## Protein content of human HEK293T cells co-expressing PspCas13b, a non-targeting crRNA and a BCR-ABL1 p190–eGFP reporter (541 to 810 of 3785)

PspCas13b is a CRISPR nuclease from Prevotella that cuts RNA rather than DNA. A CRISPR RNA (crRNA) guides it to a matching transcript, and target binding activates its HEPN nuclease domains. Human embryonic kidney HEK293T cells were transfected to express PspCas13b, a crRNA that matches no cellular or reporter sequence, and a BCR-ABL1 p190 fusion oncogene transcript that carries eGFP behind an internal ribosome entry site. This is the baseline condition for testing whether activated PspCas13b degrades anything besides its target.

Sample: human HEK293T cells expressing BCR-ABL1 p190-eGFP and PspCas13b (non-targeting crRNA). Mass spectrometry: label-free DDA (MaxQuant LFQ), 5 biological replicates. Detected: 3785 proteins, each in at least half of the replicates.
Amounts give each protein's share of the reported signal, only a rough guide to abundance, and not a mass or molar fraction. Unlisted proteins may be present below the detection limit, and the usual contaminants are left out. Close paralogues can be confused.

Pyrroline-5-carboxylate reductase 2 (PYCR2): 0.029%; Proteasome subunit alpha type-3 (PSMA3): 0.029%; Annexin A6 (ANXA6): 0.029%; Eukaryotic translation initiation factor 3 subunit M (EIF3M): 0.029%; Signal recognition particle 14 kDa protein (SRP14): 0.029%; Cytochrome c oxidase assembly factor 7 (COA7): 0.029%; Fatty acid-binding protein 5 (FABP5): 0.029%; NADH-cytochrome b5 reductase 3 (CYB5R3): 0.029%; Glycine--tRNA ligase (GARS1): 0.028%.
Leukotriene A-4 hydrolase (LTA4H): 0.028%; Cleavage and polyadenylation specificity factor subunit 6 (CPSF6): 0.028%; Cleavage and polyadenylation specificity factor subunit 1 (CPSF1): 0.028%; Eukaryotic translation initiation factor 2 subunit 3 (EIF2S3/EIF2S3B): 0.028%; CTP synthase 1 (CTPS1): 0.028%; Elongin-C (ELOC): 0.028%; Apoptosis-inducing factor 1, mitochondrial (AIFM1): 0.028%; Endoplasmic reticulum resident protein 29 (ERP29): 0.028%; Serine/threonine-protein phosphatase 2A catalytic subunit beta isoform (PPP2CB): 0.028%.
Proteasome subunit beta type-3 (PSMB3): 0.028%; ATP synthase F(1) complex subunit gamma, mitochondrial (ATP5F1C): 0.028%; Histone deacetylase 1 (HDAC1): 0.028%; FAS-associated factor 2 (FAF2): 0.028%; ATPase inhibitor, mitochondrial (ATP5IF1): 0.028%; Eukaryotic translation initiation factor 4 gamma 1 (EIF4G1): 0.028%; Prefoldin subunit 3 (VBP1): 0.028%; Proteasome activator complex subunit 3 (PSME3): 0.028%; Ras-related protein Rab-7a (RAB7A): 0.028%.
Hepatoma-derived growth factor (HDGF): 0.027%; Dolichyl-diphosphooligosaccharide--protein glycosyltransferase 48 kDa subunit (DDOST): 0.027%; 5-hydroxymethyl-dUMP N-hydrolase (DNPH1): 0.027%; Microtubule-associated protein RP/EB family member 1 (MAPRE1): 0.027%; S-formylglutathione hydrolase (ESD): 0.027%; Eukaryotic translation initiation factor 5 (EIF5): 0.027%; Splicing factor 3B subunit 3 (SF3B3): 0.027%; Adenylyl cyclase-associated protein 1 (CAP1): 0.027%; HBS1-like protein (HBS1L): 0.027%.
Spermidine synthase (SRM): 0.027%; NADH dehydrogenase [ubiquinone] 1 alpha subcomplex subunit 8 (NDUFA8): 0.027%; Cytochrome b-c1 complex subunit 6, mitochondrial (UQCRH): 0.027%; Ras-related protein Rap-1b (RAP1B/RAP1BL): 0.026%; Fumarate hydratase, mitochondrial (FH): 0.026%; ADP-sugar pyrophosphatase (NUDT5): 0.026%; Cytochrome b-c1 complex subunit 9 (UQCR10): 0.026%; BRCA2 and CDKN1A-interacting protein (BCCIP): 0.026%; Nucleolar protein 56 (NOP56): 0.026%.
F-actin-capping protein subunit beta (CAPZB): 0.026%; ATP-binding cassette sub-family E member 1 (ABCE1): 0.026%; Thimet oligopeptidase (THOP1): 0.026%; Acetyl-CoA acetyltransferase, cytosolic (ACAT2): 0.026%; Protein SGT1 homolog (SUGT1): 0.026%; F-actin-capping protein subunit alpha-2 (CAPZA2): 0.026%; CDGSH iron-sulfur domain-containing protein 2 (CISD2): 0.026%; Leucine--tRNA ligase, cytoplasmic (LARS1): 0.026%; Histone deacetylase 2 (HDAC2): 0.026%.
Leucine-rich repeat-containing protein 40 (LRRC40): 0.026%; 116 kDa U5 small nuclear ribonucleoprotein component (EFTUD2): 0.026%; Serine/arginine repetitive matrix protein 1 (SRRM1): 0.026%; 26S proteasome regulatory subunit 6A (PSMC3): 0.026%; Ornithine aminotransferase, mitochondrial (OAT): 0.026%; Peroxiredoxin-5, mitochondrial (PRDX5): 0.026%; NEDD8-conjugating enzyme Ubc12 (UBE2M): 0.026%; Protein FAM50A (FAM50A): 0.026%; Alanine--tRNA ligase, cytoplasmic (AARS1): 0.026%.
Ubiquitin thioesterase OTUB1 (OTUB1): 0.026%; Sideroflexin-1 (SFXN1): 0.026%; Cytochrome c oxidase subunit 6B1 (COX6B1): 0.026%; NAD(P)H-hydrate epimerase (NAXE): 0.026%; Insulin-like growth factor 2 mRNA-binding protein 3 (IGF2BP3): 0.025%; Glycogen phosphorylase, liver form (PYGL): 0.025%; Poly(U)-binding-splicing factor PUF60 (PUF60): 0.025%; WD repeat-containing protein 82 (WDR82): 0.025%; Catechol O-methyltransferase (COMT): 0.025%.
ATP synthase peripheral stalk subunit OSCP, mitochondrial (ATP5PO): 0.025%; Histone H1.10 (H1-10): 0.025%; Nucleolar and coiled-body phosphoprotein 1 (NOLC1): 0.025%; Jupiter microtubule associated homolog 1 (JPT1): 0.025%; Methylosome subunit pICln (CLNS1A): 0.025%; Translocon-associated protein subunit alpha (SSR1): 0.025%; 26S proteasome non-ATPase regulatory subunit 1 (PSMD1): 0.025%; BTB/POZ domain-containing protein KCTD12 (KCTD12): 0.025%; Reticulon-3 (RTN3): 0.025%.
Electron transfer flavoprotein subunit beta (ETFB): 0.025%; Methylosome protein WDR77 (WDR77): 0.025%; Nucleosome assembly protein 1-like 4 (NAP1L4): 0.025%; GTP-binding protein 4 (GTPBP4): 0.025%; Malignant T-cell-amplified sequence 1 (MCTS1): 0.025%; MICOS complex subunit MIC60 (IMMT): 0.025%; Mitochondrial dicarboxylate carrier (B4DLN1): 0.025%; Hydroxyacyl-coenzyme A dehydrogenase, mitochondrial (HADH): 0.025%; UDP-glucose:glycoprotein glucosyltransferase 1 (UGGT1): 0.025%.
Structural maintenance of chromosomes protein 1A (SMC1A): 0.025%; DNA damage-binding protein 1 (DDB1): 0.024%; Eukaryotic translation initiation factor 2 subunit 2 (EIF2S2): 0.024%; Proteasome subunit beta type-5 (PSMB5): 0.024%; Coatomer subunit alpha (COPA): 0.024%; Isoleucine--tRNA ligase, cytoplasmic (IARS1): 0.024%; Heterogeneous nuclear ribonucleoprotein U-like protein 1 (HNRNPUL1): 0.024%; Small acidic protein (SMAP): 0.024%; Aminoacyl tRNA synthase complex-interacting multifunctional protein 2 (AIMP2): 0.024%.
Eukaryotic peptide chain release factor GTP-binding subunit ERF3A (GSPT1): 0.024%; Glyoxylate reductase/hydroxypyruvate reductase (GRHPR): 0.024%; Transportin-1 (TNPO1): 0.024%; RNA-binding protein EWS (EWSR1): 0.024%; Far upstream element-binding protein 1 (FUBP1): 0.024%; Myosin-10 (MYH10): 0.024%; Annexin A2 (ANXA2/ANXA2P2): 0.024%; Prefoldin subunit 2 (PFDN2): 0.024%; Bcl-2-associated transcription factor 1 (BCLAF1): 0.024%.
26S proteasome non-ATPase regulatory subunit 6 (PSMD6): 0.024%; Cytosolic acyl coenzyme A thioester hydrolase (ACOT7): 0.024%; 26S proteasome regulatory subunit 6B (PSMC4): 0.024%; Protein DEK (DEK): 0.024%; Glucose-6-phosphate 1-dehydrogenase (G6PD): 0.024%; Proteasome subunit beta type-4 (PSMB4): 0.024%; H/ACA ribonucleoprotein complex subunit DKC1 (DKC1): 0.024%; Ribosome biogenesis protein BRX1 homolog (BRIX1): 0.024%; Dihydrolipoyl dehydrogenase, mitochondrial (DLD): 0.024%.
NEDD8 ubiquitin like modifier (NEDD8): 0.024%; Endothelial differentiation-related factor 1 (EDF1): 0.024%; 26S proteasome non-ATPase regulatory subunit 7 (PSMD7): 0.024%; Small COPII coat GTPase SAR1B (SAR1B): 0.024%; Vinculin (VCL): 0.024%; Eukaryotic translation initiation factor 6 (EIF6): 0.023%; DnaJ homolog subfamily A member 1 (DNAJA1): 0.023%; Pyruvate dehydrogenase E1 component subunit beta, mitochondrial (PDHB): 0.023%; Replication protein A 70 kDa DNA-binding subunit (RPA1): 0.023%.
Filamin-B (FLNB): 0.023%; Ubiquilin-1 (UBQLN1): 0.023%; Mitochondrial import receptor subunit TOM40 homolog (TOMM40): 0.023%; GrpE protein homolog 1, mitochondrial (GRPEL1): 0.023%; Lysine--tRNA ligase (KARS1): 0.023%; Electrogenic aspartate/glutamate antiporter SLC25A13, mitochondrial (SLC25A13): 0.023%; Transmembrane emp24 domain-containing protein 10 (TMED10): 0.023%; F-actin-capping protein subunit alpha-1 (CAPZA1): 0.023%; ATP-dependent RNA helicase DDX39A (DDX39A): 0.023%.
General transcription factor II-I (GTF2I): 0.023%; B-cell receptor-associated protein 31 (BCAP31): 0.023%; Peroxisomal multifunctional enzyme type 2 (HSD17B4): 0.023%; Caprin-1 (CAPRIN1): 0.023%; S-phase kinase-associated protein 1 (SKP1): 0.023%; Serine/arginine-rich splicing factor 9 (SRSF9): 0.023%; RNA-binding protein with serine-rich domain 1 (RNPS1): 0.023%; Ankyrin repeat and LEM domain-containing protein 2 (ANKLE2): 0.023%; Peptidyl-prolyl cis-trans isomerase F, mitochondrial (PPIF): 0.023%.
Cytochrome c1, heme protein, mitochondrial (CYC1): 0.023%; Adenylosuccinate synthetase isozyme 2 (ADSS2): 0.023%; Coactosin-like protein (COTL1): 0.023%; Transformer-2 protein homolog alpha (TRA2A): 0.023%; Sodium/potassium-transporting ATPase subunit beta-3 (ATP1B3): 0.022%; Nucleoplasmin-3 (NPM3): 0.022%; Splicing factor 3A subunit 3 (SF3A3): 0.022%; Copper transport protein ATOX1 (ATOX1): 0.022%; Methylthioribose-1-phosphate isomerase (MRI1): 0.022%.
Nucleolar protein 58 (NOP58): 0.022%; Mitochondrial import receptor subunit TOM22 homolog (TOMM22): 0.022%; RNA-binding protein 39 (RBM39): 0.022%; Protein arginine N-methyltransferase 5 (PRMT5): 0.022%; Tripeptidyl-peptidase 2 (TPP2): 0.022%; Splicing factor 3B subunit 2 (SF3B2): 0.022%; Protein CDV3 homolog (CDV3): 0.022%; Signal transducer and activator of transcription 1-alpha/beta (STAT1): 0.022%; Heterogeneous nuclear ribonucleoprotein H2 (HNRNPH2): 0.022%.
Aminoacyl tRNA synthase complex-interacting multifunctional protein 1 (AIMP1): 0.022%; Eukaryotic translation initiation factor 3 subunit L (EIF3L): 0.022%; Ras-related protein Rab-11B (RAB11B): 0.022%; DNA replication licensing factor MCM7 (MCM7): 0.022%; Ezrin (EZR): 0.022%; Splicing factor 3A subunit 2 (SF3A2): 0.022%; E3 ubiquitin-protein ligase UBR4 (UBR4): 0.022%; Copine-3 (CPNE3): 0.022%; Glutamine amidotransferase-like class 1 domain-containing protein 3, mitochondrial (GATD3): 0.022%.
DNA fragmentation factor subunit alpha (DFFA): 0.021%; Proteasome subunit beta type-2 (PSMB2): 0.021%; U6 snRNA-associated Sm-like protein LSm8 (LSM8): 0.021%; UV excision repair protein RAD23 homolog B (RAD23B): 0.021%; Polyadenylate-binding protein 2 (PABPN1): 0.021%; Aconitate hydratase, mitochondrial (ACO2): 0.021%; Aspartate aminotransferase, cytoplasmic (GOT1): 0.021%; Phosphatidylinositol transfer protein beta isoform (PITPNB): 0.021%; Importin-7 (IPO7): 0.021%.
Apoptosis inhibitor 5 (API5): 0.021%; Translin (TSN): 0.021%; Ubiquitin carboxyl-terminal hydrolase 15 (USP15): 0.021%; 26S proteasome non-ATPase regulatory subunit 10 (PSMD10): 0.021%; ATP synthase F(1) complex subunit delta, mitochondrial (ATP5F1D): 0.021%; Cell division control protein 42 homolog (CDC42): 0.021%; Exportin-5 (XPO5): 0.021%; Proteasome subunit beta type-7 (PSMB7): 0.021%; Coatomer subunit beta (COPB1): 0.021%.
DNA replication licensing factor MCM6 (MCM6): 0.021%; Asparagine--tRNA ligase, cytoplasmic (NARS1): 0.021%; ADP-ribosylation factor 4 (ARF4): 0.021%; Dynactin subunit 3 (DCTN3): 0.021%; DNA replication licensing factor MCM2 (MCM2): 0.021%; Thioredoxin domain-containing protein 17 (TXNDC17): 0.021%; Actin-related protein 3 (ACTR3): 0.021%; Zinc finger CCCH domain-containing protein 15 (ZC3H15): 0.021%; Splicing factor 1 (SF1): 0.021%.
Eukaryotic peptide chain release factor subunit 1 (ETF1): 0.02%; Exosome complex exonuclease RRP44 (DIS3): 0.02%; SWI/SNF-related matrix-associated actin-dependent regulator of chromatin subfamily D member 2 (SMARCD2): 0.02%; Glutamate-rich WD repeat-containing protein 1 (GRWD1): 0.02%; Apoptotic chromatin condensation inducer in the nucleus (ACIN1): 0.02%; DNA/RNA-binding protein KIN17 (KIN): 0.02%; Cyclin-A2 (CCNA2): 0.02%; Haloacid dehalogenase-like hydrolase domain-containing 5 (HDHD5): 0.02%; Ribonuclease P protein subunit p40 (RPP40): 0.02%.
26S proteasome regulatory subunit 10B (PSMC6): 0.02%; Vesicular integral-membrane protein VIP36 (LMAN2): 0.02%; 26S proteasome regulatory subunit 4 (PSMC1): 0.02%; Destrin (DSTN): 0.02%; Microtubule-associated protein 4 (MAP4): 0.02%; Eukaryotic translation initiation factor 3 subunit F (EIF3F): 0.02%; AP-1 complex subunit beta-1 (AP1B1): 0.02%; Alpha-endosulfine (ENSA): 0.02%; Nicotinamide phosphoribosyltransferase (NAMPT): 0.02%.
U6 snRNA-associated Sm-like protein LSm2 (LSM2): 0.02%; Pinin (PNN): 0.02%; Surfeit locus protein 4 (SURF4): 0.02%; dCTP pyrophosphatase 1 (DCTPP1): 0.02%; Coatomer subunit beta' (COPB2): 0.02%; RNA-binding protein 14 (RBM14): 0.02%; WD40 repeat-containing protein SMU1 (SMU1): 0.02%; Cytochrome c oxidase subunit 6C (COX6C): 0.02%; Four and a half LIM domains protein 1 (FHL1): 0.02%.
Septin-2 (SEPTIN2): 0.02%; DnaJ homolog subfamily C member 8 (DNAJC8): 0.02%; Pentatricopeptide repeat-containing protein 1, mitochondrial (PTCD1): 0.02%; Transcription factor BTF3 homolog 4 (BTF3L4): 0.02%; Crk-like protein (CRKL): 0.02%; Guanine nucleotide-binding protein G(I)/G(S)/G(T) subunit beta-1 (GNB1): 0.02%; Small ribosomal subunit protein mS22 (MRPS22): 0.02%; RNA-binding protein 4 (RBM4): 0.019%; Casein kinase II subunit alpha (CSNK2A1/CSNK2A3): 0.019%.
Succinate dehydrogenase [ubiquinone] flavoprotein subunit, mitochondrial (SDHA): 0.019%; PDZ and LIM domain protein 1 (PDLIM1): 0.019%; Ras-related protein Rab-5C (RAB5C): 0.019%; DAZ-associated protein 1 (DAZAP1): 0.019%; Ribonucleoside-diphosphate reductase large subunit (RRM1): 0.019%; 26S proteasome non-ATPase regulatory subunit 2 (PSMD2): 0.019%; SUMO-activating enzyme subunit 1 (SAE1): 0.019%; Elongation factor 1-alpha 2 (EEF1A2): 0.019%; WD repeat-containing protein 1 (WDR1): 0.019%.
THO complex subunit 3 (THOC3): 0.019%; Hypoxia up-regulated protein 1 (HYOU1): 0.019%; U2 small nuclear ribonucleoprotein A' (SNRPA1): 0.019%; Calumenin (CALU): 0.019%; MARCKS-related protein (MARCKSL1): 0.019%; Splicing factor 3B subunit 6 (SF3B6): 0.019%; Growth factor receptor-bound protein 2 (GRB2): 0.019%; Isocitrate dehydrogenase [NAD] subunit alpha, mitochondrial (IDH3A): 0.019%; Serrate RNA effector molecule homolog (SRRT): 0.019%.
Scaffold attachment factor B1 (SAFB): 0.019%; Ran GTPase-activating protein 1 (RANGAP1): 0.019%; Acylglycerol kinase, mitochondrial (AGK): 0.019%; ATP synthase F(0) complex subunit g, mitochondrial (ATP5MG): 0.019%; DNA replication licensing factor MCM3 (MCM3): 0.019%; HEAT repeat-containing protein 1 (HEATR1): 0.019%; Actin-related protein 2/3 complex subunit 4 (ARPC4): 0.019%; Translation machinery-associated protein 7 (TMA7): 0.019%; Cytoplasmic dynein 1 heavy chain 1 (DYNC1H1): 0.019%.
E3 ubiquitin-protein ligase CHIP (STUB1): 0.019%; Mitotic checkpoint protein BUB3 (BUB3): 0.019%; Dihydrolipoyllysine-residue acetyltransferase component of pyruvate dehydrogenase complex, mitochondrial (DLAT): 0.018%; Protein phosphatase 1 regulatory subunit 14B (PPP1R14B): 0.018%; Actin-related protein 2 (ACTR2): 0.018%; Ras-related protein Rab-2A (RAB2A): 0.018%; Multifunctional methyltransferase subunit TRM112-like protein (TRMT112): 0.018%; Ribonuclease inhibitor (RNH1): 0.018%; Serine/arginine-rich splicing factor 5 (SRSF5): 0.018%.